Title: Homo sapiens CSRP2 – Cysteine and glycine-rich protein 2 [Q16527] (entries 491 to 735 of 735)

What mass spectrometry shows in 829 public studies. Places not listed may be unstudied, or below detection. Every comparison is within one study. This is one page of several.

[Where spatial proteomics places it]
nucleus | NCI-H1568 cells, NCI-H1975 cells, NCI-H2009 cells, SGBS preadipocytes

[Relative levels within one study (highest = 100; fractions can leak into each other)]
bone cancer cell lines 100, soft tissue cancer cell lines 75, autonomic ganglia cancer cell lines 73, central nervous system cancer cell lines 66, down to haematopoietic and lymphoid cancer cell lines 9
HCC1187 cells 100, BT-549 cells 70, HCC1569 cells 48, HCC1937 cells 28, down to HCC70 cells 20
CAL-51 cells 100, SUM149PT cells 85, MDA-MB-157 cells 72, HCC38 cells 65, down to T47D cells 18
BT-549 cells 100, HCC1937 cells 55, MDA-MB-231 cells 54, HCC1599 cells 50, down to HCC2157 cells 32
neural progenitor cells 100, induced pluripotent stem cells 59, cortical neurons 6
hepatic stellate cells 100, liver sinusoidal endothelial cells 4, hepatocytes 3
induced pluripotent stem cells 100, RKO cells 13, HT-29 cells 8
ACHN cells 100, Caki-2 cells 40, Caki-1 cells 21, ECRF24 cells 21, down to A-498 cells 10
TOM-1 cells cell surface 100, SUP-B15 cells cell surface 17
RPMI-7951 cells 100, SK-MEL-3 cells 33, A375 cells 27, G-361 cells 20, down to SH-4 cells 13
ALL-PO cells 100, NALM-16 cells 90, COG-LL-402h cells 88, TMD5 cells 68, down to MOLT-16 cells 8
KYSE-270 cells 100, COR-L24 cells 10, SU.86.86 cells 8, TT cells 1
embryonic stem cells 100, 2102Ep cells 40
induced pluripotent stem cells 100, iPSC-derived endothelial cells 90, HUVEC 2
fractions of trophectoderm stem cells: whole 100
HEK293T cells 100, SK-N-AS cells 44, CAL-33 cells 12, Jurkat cells 11
SNU-182 cells 100, Huh7 cells 70, Hep3B cells 41, HuH-6 cells 38, down to SNU-387 cells 1
SK-MEL-147 cells 100, LPS141 cells 59, A431 cells 45, NCI-H2030 cells 18, down to Jurkat cells 2
cancer-associated fibroblasts culture medium 100, colorectal cancer cell lines culture medium 57, lung cancer cell lines culture medium 47, pancreatic cancer cell lines culture medium 30
SNU-182 cells 100, Huh7 cells 70, Hep3B cells 41, Huh-6 cells 38, down to SNU-387 cells 1
NCI-H23 cells culture medium 100, NCI-H1975 cells culture medium 14
GIN8 cells membranes 100, astrocytes membranes 93, GIN28 cells membranes 62, GIN31 cells membranes 26
pancreatic stellate cells 100, PANC-1 and stellate cell co-culture 6
pancreatic stellate cells 100, PANC-1 and stellate cell co-culture 16
KURAMOCHI cells 100, CaOV3 cells 57, IGROV1 cells 55, JHOC-5 cells 54, down to A2780 cells 16
gastric tumor stroma 100, gastric tumor tissue immune cells 12

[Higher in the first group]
human 22Rv1 prostate cancer cells vs human RWPE-1 benign prostate epithelial cells | 22Rv1 prostate cancer cells vs benign RWPE-1 cells, both in MEM | 2.2x (n=3)
human A375 melanoma cells | gemcitabine (20 nM, 24 h) vs untreated | 1.7x (n=3)
human A549 cells | NS1 G184R vs NS1 G184 virus (F103/M106 background) | 2x (n=6)
human A673 Ewing sarcoma cells with doxycycline-inducible EWSR1-FLI1 shRNA | doxycycline-induced EWSR1-FLI1 knockdown vs untreated | 2.8x (n=3)
primary human alveolar type 2 epithelial cells cultured in decellularized human lung slices (newly synthesized proteins) | TGF-β1 (2 ng/ml, days 7-13) vs untreated, both at day 13 | 4.8x (n=4)
angular gyrus of human brain, sarkosyl-insoluble fraction | Alzheimer's disease vs age-matched controls | 2.9x (n=44)
ascending colon biopsies from pediatric patients | Crohn's disease affected area vs control | 2.2x (n=32)
ascending colon biopsies from pediatric patients | ulcerative colitis affected area vs control | 5.8x (n=30)
human ASC/TERT1 adipose-derived mesenchymal stem cells carrying an empty vector | osteogenic induction for 14 days vs growth medium (day 0), mock control cells | 2.2x (n=3)
human ASC/TERT1 adipose-derived mesenchymal stem cells carrying a control shRNA vector | osteogenic induction for 14 days vs growth medium (day 0), control shRNA cells | 2.7x (n=3)
surgically resected breast tissue from patients with triple-negative breast cancer | triple-negative breast tumor vs matched adjacent non-tumor tissue | 2.6x (n=9)
human BT-549 breast cancer cells vs human MCF-10A breast epithelial cells | BT-549 triple-negative breast cancer cells vs non-tumorigenic MCF-10A cells | 5.5x (n=9)
colon tissue from colorectal cancer patients | colorectal cancer tumor vs adjacent normal tissue | 2.3x (n=45)
colorectal carcinoma tissue vs colorectal adenoma tissue | colorectal cancer vs adenoma | 1.9x (n=30)
embryoid bodies differentiated from human hi12 iPSCs vs human hi12 induced pluripotent stem cells | embryoid bodies vs iPSCs | 1.3x (n=3)
human EW-3 Ewing sarcoma cells with doxycycline-inducible EWSR1-ERG shRNA | doxycycline-induced EWSR1-ERG knockdown vs untreated | 2.7x (n=3)
human HCC827 lung adenocarcinoma cells | gefitinib-resistant HCC827/GR vs parental HCC827 | 3.7x (n=3)
human HDMB03 Group 3 medulloblastoma cells | SMARCA4 knockdown vs control | 1.5x (n=4)
mitochondria isolated from human HEK293 cells | GTPBP8 knockout vs wild type | 2x (n=3)
human HEK293 cells | COX6B1 knockout vs wild type | 4.1x (n=3)
human HEK293 cells | ATP5F1B knockout vs wild type | 3.3x (n=3)
human HEK293 cells | SDHA knockout vs control | 2.3x (n=3)
human HEK293 wild-type cells | hypoxia (1% O2, 1 week) vs normoxia (21% O2) | 1.7x (n=3)
human HEK293T cells | chronic heat stress 39 °C for 4 days vs 37 °C, Hsp90α knockout | 2.5x (n=3)
human HEK293T cells | chronic heat stress 39 °C for 4 days vs 37 °C, Hsp90β knockout | 2x (n=3)
human HEK293T cells | NDUFS2 knockout vs wild type | 1.6x (n=3)
hepatic progenitor cells (day 9 of differentiation) derived from human embryonic stem cells | HNF4A DNA-binding domain deletion vs wild type, at day 9 | 3.9x (n=4)
human HepG2 hepatoma cells | acetaminophen plus interleukin-6 vs interleukin-6 alone | 2.7x (n=3)
human HepG2 hepatoma cells | acetaminophen vs DMSO vehicle | 1.9x (n=3)
human HepG2 cells | DFX (iron chelator) treatment vs untreated | 1.4x (n=3)
human hTERT RPE-1 retinal pigment epithelial cells | ionizing radiation-induced senescence vs proliferating cells | 1.8x (n=4)
proliferative early-passage human IMR90 lung fibroblasts | DMAG-17 (3 days) vs untreated | 1.6x (n=3)
H9 human embryonic stem cells differentiating into induced neurons by NGN2 induction | day 1 vs day 0 of neuronal differentiation | 1.9x (n=2)
human induced pluripotent stem cells 201B7 vs human dermal fibroblasts HDF1388 in culture | iPSC 201B7 vs parental dermal fibroblasts | 1.7x (n=3)
decellularized extracellular matrix deposited by iPSC-derived cardiac fibroblasts | pro-fibrotic conditions (no bFGF, higher seeding density) vs control (bFGF) | 3.4x (n=3)
human iPSC-derived cardiomyocytes | day 60 vs day 5 of maturation, cTnC D65A mutant | 4.8x (n=3)
human induced pluripotent stem cells differentiated into keratinocytes in culture | passage 0 vs day 17 of differentiation | 6.1x (n=5)
human NGN3-inducible iPSC-derived neurons (NGN3m line) differentiated in culture | day 1 vs day 0 of doxycycline-induced NGN3 differentiation | 2.9x (n=3)
human JeKo-1 mantle cell lymphoma cells with CRISPR activation | RNF19B activation vs non-targeting control, both after CTL019 CAR-T cells | 1.6x (n=3)
human K029A melanoma cells | chronic BRAF-inhibitor resistant vs parental, both DMSO-treated | 2.4x (n=3)
human K029A melanoma cells | pitavastatin plus GGPP vs pitavastatin alone, in BRAF-inhibitor resistant cells | 1.9x (n=3)
kidney organoids differentiated from human induced pluripotent stem cells | day 34 vs day 22 of differentiation | 5.3x (n=3)
formalin-fixed paraffin-embedded liver tissue from patients with hepatocellular carcinoma | lymphocyte-rich hepatocellular carcinoma vs adjacent normal tissue | 3x (n=13)
RIPA-soluble protein fraction of human liver tissue | severe alcohol-related hepatitis vs healthy liver | 5.5x (n=11)
RIPA-soluble protein fraction of human liver tissue | alcohol-related cirrhosis vs healthy liver | 6.9x (n=11)
RIPA-insoluble protein fraction of human liver tissue | severe alcohol-related hepatitis vs healthy liver | 5.2x (n=11)
human MDA-MB-231 breast cancer cells | Melbourne Medium vs conventional DMEM, both in 2D culture | 2.8x (n=4)
human MDA-MB-231 breast cancer cells vs human MCF-10A breast epithelial cells | MDA-MB-231 triple-negative breast cancer cells vs non-tumorigenic MCF-10A cells | 1.7x (n=9)
human NB1 neuroblastoma cells | ALKAL2 (24 h) vs untreated | 2x (n=2)
hSYN1::dTomato-positive cells FACS-sorted from telencephalic organoids grown from human H9 dual reporter stem cells | day 120 vs day 40 in hSYN1::dTomato+ neurons | 2x (n=3)
human OCI-Ly8 diffuse large B cell lymphoma cells | DOT1L inhibitor vs DMSO | 1.5x (n=4)
human OCI-Ly8 diffuse large B cell lymphoma cells | EZH2 inhibitor vs DMSO | 1.7x (n=4)
human OCI-Ly8 diffuse large B cell lymphoma cells | DOT1L inhibitor plus EZH2 inhibitor vs DMSO | 2.4x (n=4)
human high-grade serous ovarian cancer cells | MEK inhibitor (72 h) vs DMSO | 1.9x (n=3)
human PANC-1 pancreatic cancer cells | RMC-7977 (168 h) vs DMSO | 2.5x (n=3)
formalin-fixed paraffin-embedded pancreas tissue from people | pancreatic ductal adenocarcinoma vs normal | 2.6x (n=9)
human PaTu-8902 pancreatic cancer cells | 5 uM brequinar (24 h) vs DMSO | 1.5x (n=3)
human PaTu-8988T pancreatic cancer cells | 5 uM brequinar (24 h) vs DMSO | 1.7x (n=3)
human PC-3 prostate cancer cells | long-term zinc treatment vs untreated | 2.4x (n=3)
human PC3 prostate cancer cells vs human RWPE-1 benign prostate epithelial cells | PC3 prostate cancer cells vs benign RWPE-1 cells, both in MEM | 1.7x (n=3)
human POE Ewing sarcoma cells with doxycycline-inducible EWSR1-FLI1 shRNA | doxycycline-induced EWSR1-FLI1 knockdown vs untreated | 1.7x (n=3)
human induced pluripotent stem cell-derived retinal pigment epithelium monolayers | 48 h after enzymatic dissociation vs undissociated monolayer | 1.4x (n=3)
human RKO colon carcinoma cells | vemurafenib-resistant vs vemurafenib-sensitive parental cells | 3x (n=7)
in vitro differentiated human SGBS adipocytes | 10 µM TBBPA vs DMSO (8 days) | 1.5x (n=4)
human SH-SY5Y neuroblastoma cells | retinoic acid (7 days) vs vehicle | quantified only in RA 7 d (n=3)
human SH-SY5Y neuroblastoma cells | FT671 vs DMSO, undifferentiated | 2.2x (n=3)
formalin-fixed paraffin-embedded soft tissue sarcoma tumours from patients | leiomyosarcoma vs undifferentiated pleomorphic sarcoma | 1.8x (n=10)
human pluripotent stem cells differentiating into cerebral organoids | 8 days vs 0 min of differentiation | 1.4x (n=4)
human SU-DHL-6 diffuse large B cell lymphoma cells | DOT1L inhibitor plus EZH2 inhibitor vs DMSO | 1.5x (n=4)
PMA-differentiated human THP-1 macrophages | MVA infection (4 h) vs mock-infected (4 h) | 8.1x (n=2)
PMA-differentiated human THP-1 macrophages | MVA infection (12 h) vs mock-infected (12 h) | 11x (n=2)
PMA-differentiated human THP-1 macrophages | MVA infection with cytosine arabinoside (12 h) vs mock-infected (12 h) | 10x (n=2)
PMA-differentiated human THP-1 macrophages | heat-inactivated MVA (12 h) vs mock-infected (12 h) | 4.8x (n=2)
tissue-engineered human veins | reconditioning with whole blood vs decellularized | 1.5x (n=15)
human WI-38 fibroblast cells | aging vs control | 2.4x

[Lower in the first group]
human 22Rv1 prostate cancer cells | long-term zinc treatment vs untreated | 2.9x (n=3)
human A375 melanoma cells | gemcitabine plus JNK-IN-8 vs gemcitabine alone | 1.8x (n=3)
human A375 melanoma cells | vemurafenib (24 h) vs untreated | 1.7x (n=3)
adrenal gland tissue from children | adrenocortical tumour vs normal adrenal tissue | 2.1x (n=32)
chromatin fraction of human BLaER1 cells | 24 h after induction vs uninduced, both DMSO vehicle | quantified only in 0 h DMSO (n=3)
human bone marrow-derived mesenchymal stromal cells expanded in culture | adipogenic differentiation (14 days) vs undifferentiated | 2.5x (n=5)
human cerebral organoids derived from stem cells | day 120 vs day 0 of differentiation | 1.4x (n=4)
cortical neurons differentiated from human induced pluripotent stem cells vs neural progenitor cells differentiated from human induced pluripotent stem cells | neurons vs neural progenitor cells | 12x (n=6)
cultured human cells | FBL knockdown vs scrambled control, 48 h | 1.4x (n=3)
cultured human cells | FBL knockdown vs scrambled control, 96 h | 2x (n=3)
normal human dermal fibroblasts cultured in vitro | conversion into adipocyte-like cells vs non-converted fibroblasts | 3.3x (n=6)
human neural stem cells differentiated in culture for 14 days vs human neural stem cells in culture | 14 days of differentiation (PBS) vs undifferentiated | 2.1x (n=3)
human neocortex-derived neuroepithelial stem cell cultures | 30 days of differentiation vs undifferentiated stem cells | 3.2x (n=3)
human neocortex-derived neuroepithelial stem cell cultures | 60 days of differentiation vs undifferentiated stem cells | 3.5x (n=3)
human neocortex-derived neuroepithelial stem cell cultures | 90 days of differentiation vs undifferentiated stem cells | 7.2x (n=3)
human neocortex-derived neuroepithelial stem cell cultures | 120 days of differentiation vs undifferentiated stem cells | 5.8x (n=2)
adipocytes differentiated in culture from stromal vascular fraction cells of human subcutaneous adipose tissue | rosiglitazone vs solvent control | 2.6x (n=7)
embryoid bodies differentiated from human HS980 embryonic stem cells vs human HS980 embryonic stem cells | embryoid body differentiation vs undifferentiated stem cells | 1.4x (n=3)
human HEK293 Flp-In T-REx cells with tetracycline-induced KRAS-APEX2 fusion | KRAS G13D vs wild-type KRAS expression | 1.6x (n=3)
human HEK cells with inducible His-tagged SPG7 | doxycycline-induced SPG7 E409Q vs uninduced (DMSO) | 1.5x (n=5)
human induced pluripotent stem cells undergoing hepatogenic differentiation | day 12 of hepatogenic differentiation vs day 0 undifferentiated | 4.2x (n=4)
human induced pluripotent stem cells undergoing hepatogenic differentiation | day 20 of HC3X differentiation vs day 0 undifferentiated | 17x (n=4)
human HepG2 cells | simvastatin (25 µM, 48 h) vs vehicle control | quantified only in control (n=3, technical repeats)
human HFF-1 foreskin fibroblasts | HCMV infection (72 h) vs mock, in wild-type cells | 2.5x (n=4)
human HFF-1 foreskin fibroblasts | HCMV infection (48 h) vs mock, in ZAP knockout cells | 1.6x (n=4)
human HFF-1 foreskin fibroblasts | HCMV infection (72 h) vs mock, in ZAP knockout cells | 2.1x (n=4)
human HMC3 microglial cells | Torin2 (24 h) vs DMSO | 2.1x (n=3)
human Huh7 cells | 10 µM DUBTAC A1 (48 h) vs DMSO | 1.6x (n=3)
human hiPSC-derived Ngn2-induced neurons vs human hiPSCs | Ngn2-induced neurons (18 days) vs hiPSCs | 2x (n=2)
H9 human embryonic stem cells differentiating into induced neurons by NGN2 induction | day 4 vs day 0 of neuronal differentiation | 1.6x (n=2)
H9 human embryonic stem cells differentiating into induced neurons by NGN2 induction | day 6 vs day 0 of neuronal differentiation | 1.7x (n=2)
H9 human embryonic stem cells differentiating into induced neurons by NGN2 induction | day 8 vs day 0 of neuronal differentiation | 1.4x (n=2)
H9 human embryonic stem cells differentiating into induced neurons by NGN2 induction | day 10 vs day 0 of neuronal differentiation | 1.8x (n=2)
H9 human embryonic stem cells differentiating into induced neurons by NGN2 induction | day 12 vs day 0 of neuronal differentiation | 2x (n=2)
human iPSC-derived NGN2-induced glial-free excitatory neurons (igNeurons) differentiated from iPSCs | 9 days of differentiation vs undifferentiated iPSCs | 6x (n=3)
human iPSC-derived NGN2-induced glial-free excitatory neurons (igNeurons) differentiated from iPSCs | day 15 vs day 9 of differentiation | 1.9x (n=3)
human iPSC-derived NGN2-induced glial-free excitatory neurons (igNeurons) differentiated from iPSCs | day 40 neurons vs undifferentiated iPSCs | quantified only in iPSC day 0 (n=3)
human iPSC-derived cells carrying doxycycline-inducible NGN2, cultured feeder-free | day 7 of neuronal induction vs undifferentiated iPSCs | 7.4x (n=3)
human iPSC-derived cells carrying doxycycline-inducible NGN2, cultured feeder-free | day 14 of neuronal induction vs undifferentiated iPSCs | 5.8x (n=3)
infrarenal abdominal aorta tissue from human adults | aneurysm tissue without thrombus vs control aorta | 13x (n=5)
human KOLF2.1J iPSCs differentiated into neurons in culture | day 3 of neuronal differentiation vs undifferentiated iPSCs | 1.6x (n=5)
human KOLF2.1J iPSCs differentiated into neurons in culture | day 7 of neuronal differentiation vs undifferentiated iPSCs | 3.5x (n=5)
human KOLF2.1J iPSCs differentiated into neurons in culture | day 10 of neuronal differentiation vs undifferentiated iPSCs | 5.4x (n=5)
human KOLF2.1J iPSCs differentiated into neurons in culture | day 14 of neuronal differentiation vs undifferentiated iPSCs | 9.4x (n=5); this study has 2 more such comparisons
human NGN3-inducible iPSC-derived neurons (NGN3m line) differentiated in culture | day 5 vs day 0 of doxycycline-induced NGN3 differentiation | 2.2x (n=3)
human NGN3-inducible iPSC-derived neurons (NGN3m line) differentiated in culture | day 5 vs day 3 of doxycycline-induced NGN3 differentiation | 1.7x (n=3)
human Ff-I01 iPSCs differentiated into hepatocyte-like cells in 2D culture | day 4 of differentiation vs day 0 iPSCs | 2.6x (n=2)
human Ff-I01 iPSCs differentiated into hepatocyte-like cells in 2D culture | day 7 of differentiation vs day 0 iPSCs | 3.5x (n=3)
human Ff-I01 iPSCs differentiated into hepatocyte-like cells in 2D culture | day 9 of differentiation vs day 0 iPSCs | 2.1x (n=3)
human Ff-I01 iPSCs differentiated into hepatocyte-like cells in 2D culture | day 11 of differentiation vs day 0 iPSCs | 2.4x (n=3); this study has 3 more such comparisons
human JeKo-1 mantle cell lymphoma cells with CRISPR activation | CTL019 CAR-T cells (3 days) vs no CAR-T cells, non-targeting control | 2.6x (n=3)
human K029A melanoma cells | pitavastatin (24 h) vs DMSO, in BRAF-inhibitor resistant cells | 2x (n=3)
chronically BRAF-inhibitor adapted human K029A melanoma cells | pitavastatin (24 h) vs DMSO, in LacZ-expressing cells | 1.5x (n=3)
adjacent non-tumour kidney tissue from patients with chromophobe renal cell carcinoma | chromophobe renal cell carcinoma tumour vs adjacent healthy kidney tissue | 1.8x (n=10)
immortalized human KM155C25 skeletal muscle satellite cells | differentiation day 3 (72 h) vs proliferating myoblasts (day -1) | 1.8x (n=3)
immortalized human KM155C25 skeletal muscle satellite cells | differentiation day 4 (96 h) vs proliferating myoblasts (day -1) | 2.1x (n=3)
human MDA-MB-231 breast cancer cells | palbociclib (7 days) vs DMSO, in serum-containing medium | 2x (n=2)
human MDA-MB-231 breast cancer cells | palbociclib (7 days) vs DMSO, serum-free medium for the last 24 h | 1.7x (n=3)
human MDA-MB-231 triple-negative breast cancer cells | radioresistant vs parental (radiosensitive) | 5.2x (n=3)
primary human myotubes differentiated in culture from skeletal muscle myoblasts in serum-free medium | IGF1 supplementation vs none, day 5 of differentiation | 2.1x (n=4)
primary human myotubes differentiated in culture from skeletal muscle myoblasts in serum-free medium | IGF1 supplementation vs none, day 7 of differentiation | 1.7x (n=4)
primary human myotubes differentiated in culture from skeletal muscle myoblasts in serum-free medium | IGF1 supplementation vs none, day 8 of differentiation | 1.7x (n=4)
primary human myotubes differentiated in culture from skeletal muscle myoblasts in serum-free medium | IGF1 supplementation vs none, day 10 of differentiation | 1.7x (n=4)
primary human myotubes differentiated in culture from skeletal muscle myoblasts in serum-free medium | day 10 vs day 1 of differentiation, with IGF1 | 2.1x (n=4)
human NB1 neuroblastoma cells | ALKAL2 with lorlatinib vs ALKAL2 alone, 24 h | 2.4x (n=2)
human OMM2.5 uveal melanoma cells expressing Cas9 with a doxycycline-inducible CDS2 sgRNA | doxycycline-induced CDS2 knockout vs DMSO vehicle | 2.4x (n=3)
pancreatic cells differentiated in vitro from human embryonic stem cell line HUES8 | day 59 duct-like organoids vs day 13 pancreatic progenitors | 2.5x (n=3)
human PC-3 prostate cancer cells | β-boswellic acid (50 µM, 48 h) vs untreated | 1.6x (n=3)
human RC-K8 lymphoma cell clones | ZNF217 knockout vs wild type | 2.4x (n=4)
human ReNcell neural stem cells differentiated into neurons | day 3 vs day 0 of neuronal induction, 2D culture | 1.8x (n=2)
human ReNcell neural stem cells differentiated into neurons | day 8 vs day 0 of neuronal induction, 2D culture | 1.3x (n=2)
human ReNcell neural stem cells differentiated into neurons | day 18 vs day 0 of neuronal induction, 2D culture | 1.8x (n=2)
human ReNcell neural stem cells differentiated into neurons | day 3 vs day 0 of neuronal induction, 3D culture | 1.9x (n=2); this study has 2 more such comparisons
human RPE1 cells arrested in G1 with palbociclib | enlarged cells vs contact-inhibited cells, both in palbociclib for 6 days | 1.4x (n=3)
in vitro differentiated human SGBS adipocytes | 10 µM TBBPS vs DMSO (8 days) | 1.6x (n=4)
human SH-SY5Y neuroblastoma cells | differentiated vs undifferentiated, wild type | 1.7x (n=3)
human SH-SY5Y neuroblastoma cells | differentiation for 10 days vs undifferentiated, wild type | 1.6x (n=3)
full-thickness skin biopsies from leg wounds of healthy older adults | 2 days after wounding vs 1 day after wounding | 1.9x (n=14)
full-thickness skin biopsies from leg wounds of healthy older adults | 7 days after wounding vs 1 day after wounding | 2.2x (n=14)
human SW620 colorectal cancer cells | oxaliplatin vs untreated, both with OGT knockdown | 3.6x (n=3)
human SW620 colorectal adenocarcinoma cells | Pladienolide B (1.5 nM, 48 h) vs untreated | 1.4x (n=3)
human naive pluripotent stem cells differentiated in 2D culture toward trophectoderm | 2% DMSO vs N2B27 medium without DMSO | 1.7x
trophoblast organoids derived from human trophoblast stem cells | BAP1 overexpression vs control | 1.8x (n=3)
human U251 glioblastoma cells under continuous temozolomide treatment | temozolomide for 6 days vs untreated | 1.8x (n=5)
human U251 glioblastoma cells under continuous temozolomide treatment | temozolomide for 10 days vs untreated | 1.6x (n=5)
human UM-Chor1 chordoma cells expressing Cas9 | TBXT-inhibiting DARPin D4 vs control DARPin E3_5, both with non-targeting sgRNA | 2.7x (n=3)
human UM-Chor1 chordoma cells expressing Cas9 | TBXT-inhibiting DARPin D4 vs control DARPin E3_5, both with IGFBP3 knockout | 2.5x (n=3)
human WERI-RB1 retinoblastoma cells | etoposide-resistant WERI-ETOR vs parental WERI-RB1 | 2.2x (n=5)
human WI-38 fibroblasts made senescent by etoposide treatment | RAD23B siRNA vs non-targeting control siRNA, in etoposide-induced senescent cells | 1.4x (n=4)

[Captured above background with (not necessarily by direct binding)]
streptavidin pull-downs from human cultured cells expressing BirA*-Flag fusions | PHB2-BirA*-Flag pull-down vs BirA*-Flag alone | 4x (n=3)
biotinylated DNA pull-downs from nuclear extracts of human glioblastoma stem cells | IQGAP3 promoter region 1 DNA pull-down vs control pull-down | 14x (n=2)
biotinylated DNA pull-downs from nuclear extracts of human glioblastoma stem cells | IQGAP3 promoter region 2 DNA pull-down vs control pull-down | 13x (n=2)
chromatin immunoprecipitates from doxycycline-induced human H9-TCF7L1 embryonic stem cells | anti-FLAG (FLAG-TCF7L1) pull-down vs IgG control | quantified only in FLAG-TCF7L1 (n=3)
streptavidin pull-downs of biotinylated proteins from human HEK293 cells | APEX2-CFTR WT pull-down vs non-transfected cells | quantified only in APEX2-CFTR WT (n=3)
anti-Drp1 nanotrap and GFP-Trap pull-downs from soluble lysates of human HEK293 cells | Drp1 nanotrap D7 pull-down vs GFP-Trap control | 2.6x (n=3)
anti-GFP pull-downs from human HEK293 cells | GFP-NRBP1 pull-down vs wild-type cells (no GFP), untreated | 2.1x (n=5, technical repeats)
anti-GFP pull-downs from human HEK293 cells | GFP-NRBP1 pull-down vs wild-type cells (no GFP), both treated with 0.5 M sorbitol for 30 min | 2.5x (n=5, technical repeats)
streptavidin pull-downs of APEX2-labelled proteins from doxycycline-induced human HEK293T cells expressing APEX2 fusion constructs | wild-type TTP-APEX2 pull-down vs GFP-APEX2 control | 2x (n=3)
streptavidin pull-downs of biotinylated proteins from human HEK-293T cells transduced with lentiviral constructs | TurboID::SQSTM1 pull-down vs TurboID alone | 4.4x (n=4)
anti-Flag pull-downs from human HEK293T cells | Flag-p62 pull-down vs empty vector pull-down | 11x (n=3)
streptavidin pull-downs of biotin-phenol-labeled proteins from human UW228 medulloblastoma cells expressing FRS2 fusions | FRS2-APEX2 pull-down vs FRS2-mNeonGreen no-APEX control, in serum-free medium | quantified only in APEX2 serum-free (n=3)

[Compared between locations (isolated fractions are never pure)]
Homo sapiens | embryonal carcinoma cells vs foreskin fibroblasts | quantified only in EC cells (n=3)
Homo sapiens A549 cells | late vs early endosomes, infected without amphotericin B | 4.9x lower (n=3)
Homo sapiens culture medium | CAF secretome vs colorectal cancer cell secretome | 1.9x higher (n=9)
cortical brain tissue of healthy adult humans | isolated cerebral vessels vs bulk cortical tissue | 5.2x higher (n=4)
microdissected layers of human developing neocortex | cortical plate vs ventricular zone | 2.7x higher (n=4, technical repeats)
Homo sapiens cultured cells | nucleus vs cytoplasm in mock-infected cells | 2.5x lower (n=4)
Homo sapiens | embryonic stem cells vs foreskin fibroblasts | quantified only in hESCs (n=3)
laser-microdissected epithelial cells from human fallopian tube lesions and high-grade serous carcinoma | FOXJ1-positive vs FOXJ1-negative epithelium | 2.8x higher (n=25)
Homo sapiens | fibroblasts vs embryonic stem cells | 3x lower (n=3)
Homo sapiens foreskin fibroblasts | nuclear vs cytoplasmic fraction, mock-infected | 1.8x lower (n=3)
Homo sapiens | tumor cell regions vs cancer-associated fibroblast regions | quantified only in CAFs (n=3)
Homo sapiens HEK293F cells | nuclear fraction vs cytoplasmic fraction | 1.7x higher (n=4)
human HEK293T cells expressing cleavable epitope-tagged REEP5 | microsomes vs cell lysate | 1.4x lower (n=3)
Homo sapiens | hepatic stellate cells vs hepatocytes | 23x higher (n=3)
Homo sapiens | HepG2 cells vs PH5CH hepatocytes | 8.1x lower (n=3)
Homo sapiens | HLE cells vs PH5CH hepatocytes | 3.8x lower (n=3)
Homo sapiens | HT-29 cells vs iPSCs | 12x lower (n=3)
Homo sapiens | Huh-7 Lunet hepatoma cells vs HEK293 cells | 1.8x lower (n=4)
Homo sapiens | HUVECs vs iPSCs | 45x lower (n=3)
Homo sapiens | hiPS cells vs HEK293 cells, both carrying inducible KRAB-dCas9 | 2.4x higher (n=3)
Homo sapiens | inner foreskin vs outer foreskin | 1.7x higher (n=26)
Homo sapiens | KURAMOCHI vs OVSAHO cells | 3x higher (n=6)
Homo sapiens | KURAMOCHI vs NIHOVCAR3 cells | 1.9x higher (n=6)
Homo sapiens | KURAMOCHI vs CAOV3 cells | 1.7x higher (n=6)
human neural stem cells | nucleus vs cytosol | 2.3x higher (n=4)
Homo sapiens | hSYN1::dTomato+ neurons vs SOX2::EGFP+ progenitors at day 60 | 1.8x higher (n=3)
Homo sapiens | hSYN1::dTomato+ neurons vs SOX2::EGFP+ progenitors at day 120 | 2.1x higher (n=3)
Homo sapiens | stroma vs tumor epithelium | 5.5x higher (n=15)
Homo sapiens | RKO cells vs iPSCs | 7.5x lower (n=3)
human SW620 colorectal cancer cells | large extracellular vesicles vs cell lysate | 2.1x higher (n=3)
Homo sapiens | fibroblast-like synoviocytes vs mesenchymal stromal cells | 4.8x lower (n=5)

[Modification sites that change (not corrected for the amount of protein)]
K108 acetylation (Q16527): human HAP1 cells | MS-275 (3 µM, 24 h) vs untreated | 2.1x higher (n=3)
K108 acetylation (Q16527): human HAP1 cells | HDAC3 knockout with catalytically inactive HDAC3 vs wild type | 1.7x higher (n=3)
K112 acetylation (Q16527): human HAP1 cells | MS-275 (3 µM, 24 h) vs untreated | 1.7x higher (n=3)
K112 acetylation (Q16527): human HAP1 cells | HDAC2 knockout with catalytically inactive HDAC2 vs wild type | 1.8x higher (n=3)
K112 acetylation (Q16527): human HAP1 cells | HDAC3 knockout with catalytically inactive HDAC3 vs wild type | 2.1x higher (n=3)
K118 acetylation (Q16527): human HAP1 cells | MS-275 (3 µM, 24 h) vs untreated | 1.5x higher (n=3)
K118 acetylation (Q16527): human HAP1 cells | HDAC3 knockout with catalytically inactive HDAC3 vs wild type | 1.7x higher (n=3)
K131 acetylation (Q16527): human HAP1 cells | MS-275 (3 µM, 24 h) vs untreated | 1.3x higher (n=3)
K131 acetylation (Q16527): human HAP1 cells | HDAC3 knockout with catalytically inactive HDAC3 vs wild type | 1.6x higher (n=3)
K161 acetylation (Q16527): human HAP1 cells | MS-275 (3 µM, 24 h) vs untreated | 1.5x higher (n=3)
K168 acetylation (Q16527): human HAP1 cells | MS-275 (3 µM, 24 h) vs untreated | 1.3x higher (n=3)